ZFP41 – Zinc finger protein 41 homolog, Homo sapiens [Q8N8Y5]

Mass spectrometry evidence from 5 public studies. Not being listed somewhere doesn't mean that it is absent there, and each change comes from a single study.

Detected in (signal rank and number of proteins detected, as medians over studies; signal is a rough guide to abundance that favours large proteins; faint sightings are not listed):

• A549 cells (Homo sapiens with Influenza A virus) | no. 6000 of 8600 (1 study)

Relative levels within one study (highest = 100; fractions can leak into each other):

• HCC1937 cells 100, HCC1599 cells 89, MDA-MB-453 cells 61, MDA-MB-231 cells 53, down to BT-549 cells 41
• ALL-PO cells 100, SUP-B15 cells 99, ALL-SIL cells 96, MOLT-4 cells 83, down to NALM-6 cells 35

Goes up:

• human HEK293T cells; cysteine-free medium vs complete medium (24 h): 1.9× (n=4)

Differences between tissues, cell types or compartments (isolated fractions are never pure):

• Homo sapiens CD4+ T cells; nucleus vs cytosol, resting cells: 2.1× higher (n=3)